**Bos taurus HNRNPA2B1 – Heterogeneous nuclear ribonucleoproteins A2/B1**

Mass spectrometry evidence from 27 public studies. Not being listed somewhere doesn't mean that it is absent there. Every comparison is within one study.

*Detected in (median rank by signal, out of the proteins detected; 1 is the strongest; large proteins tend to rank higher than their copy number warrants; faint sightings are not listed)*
- MDBK cells — rank 27 of 3100 (1 study)
- myoblasts — rank 36 of 4800 (1 study)
- MDBK cells (Bos taurus with Caprine alphaherpesvirus 1) — rank 31 of 3100 (1 study)
- soft palate epithelial cells (Bos taurus with Foot-and-mouth disease virus) — rank 30 of 2400 (1 study)
- anterior pituitary — rank 52 of 3800 (1 study)
- granulosa cells — rank 56 of 4100 (1 study)
- cumulus cells — rank 47 of 2100 (1 study)
- corpus luteum — rank 51 of 1700 (1 study)
- endometrial epithelial cells — rank 67 of 1700 (1 study)
- testis — rank 110 of 4400 (1 study)
- arcuate nucleus — rank 140 of 4300 (1 study)
- blastocyst — rank 100 of 2200 (2 studies, 57 to 150)
- oocytes — rank 72 of 560 (1 study)
- submandibular gland — rank 180 of 3100 (1 study)
- peripheral blood lymphocytes — rank 140 of 1900 (1 study)
- kidney — rank 240 of 5200 (1 study)
- milk somatic cells — rank 160 of 1500 (1 study)
- rumen epithelium — rank 330 of 3000 (1 study)
- cerebral cortex — rank 270 of 1200 (1 study)
- milk — rank 280 of 410 (1 study)
- embryo — rank 630 of 1700 (1 study)
- skeletal muscle — rank 480 of 940 (1 study)
- vitreous humor — rank 660 of 1200 (1 study)

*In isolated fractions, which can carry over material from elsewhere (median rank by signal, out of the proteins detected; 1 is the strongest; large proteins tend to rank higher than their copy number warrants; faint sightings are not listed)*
- endometrium, decellularized extracellular matrix — rank 120 of 1900 (1 study)
- oviduct, decellularized extracellular matrix — rank 190 of 2500 (1 study)
- ovarian medulla, decellularized extracellular matrix — rank 210 of 2200 (1 study)
- ovarian cortex, decellularized extracellular matrix — rank 250 of 1900 (1 study)
- liver, membranes — rank 240 of 1000 (1 study)
- heart, mitochondria — rank 530 of 3500 (1 study)

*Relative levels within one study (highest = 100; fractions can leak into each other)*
- blastocyst 100, 8-12 cell embryo 13, 4-6 cell embryo 8

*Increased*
- culture medium of knee articular cartilage explants from 1-2-week-old calves; TNFα/IL-6/sIL-6R cytokines vs untreated: 1.6x (n=3)
- pools of 4 in vivo-developed embryos from Holstein donor cows; blastocyst vs 8-12 cell stage: 3.9x (n=4)

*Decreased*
- culture medium of knee articular cartilage explants from 1-2-week-old calves; mechanical injury vs uninjured: 1.7x (n=3)
- corpus luteum of German Fleckvieh dairy cows; pregnancy month >7 vs month 1-2: 1.6x (n=8)
- primary bovine myoblast lines derived from skeletal muscle and expanded in culture; conventional differentiation medium vs undifferentiated myoblasts in myoblast medium: 1.5x (n=2)

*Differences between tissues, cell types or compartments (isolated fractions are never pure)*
- Bos taurus decellularized extracellular matrix; endometrium vs oviduct: 1.5x higher (n=10)